== Bos taurus TFAM Transcription factor A, mitochondrial ==

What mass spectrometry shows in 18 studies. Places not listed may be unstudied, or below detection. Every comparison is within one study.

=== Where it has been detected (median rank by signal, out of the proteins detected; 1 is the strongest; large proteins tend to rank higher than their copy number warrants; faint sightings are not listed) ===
sperm; no. 220 of 1700 (3 studies, 210 to 470)
embryo; no. 570 of 1700 (1 study)
MDBK cells (Bos taurus with Caprine alphaherpesvirus 1); no. 820 of 3100 (1 study)
MDBK cells; no. 950 of 3100 (1 study)
myoblasts; no. 1200 of 4800 (1 study)
4-6 cell embryo; no. 710 of 1600 (1 study)
blastocyst; no. 830 of 2200 (2 studies, 690 to 960)
cumulus cells; no. 860 of 2100 (1 study)
kidney; no. 1400 of 5200 (1 study)
testis; no. 1300 of 4400 (1 study)
8-12 cell embryo; no. 780 of 1600 (1 study)
granulosa cells; no. 1800 of 4100 (1 study)
anterior pituitary; no. 1700 of 3800 (1 study)
submandibular gland; no. 1800 of 3100 (1 study)
arcuate nucleus; no. 2100 of 4300 (1 study)
rumen epithelium; no. 2000 of 3000 (1 study)

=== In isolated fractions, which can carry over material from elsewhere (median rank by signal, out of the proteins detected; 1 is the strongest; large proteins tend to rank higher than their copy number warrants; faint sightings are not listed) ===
heart, mitochondria; no. 340 of 3500 (1 study)

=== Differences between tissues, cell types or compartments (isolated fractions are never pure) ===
Bos taurus decellularized extracellular matrix; endometrium vs oviduct: 2.6-fold higher (n=10)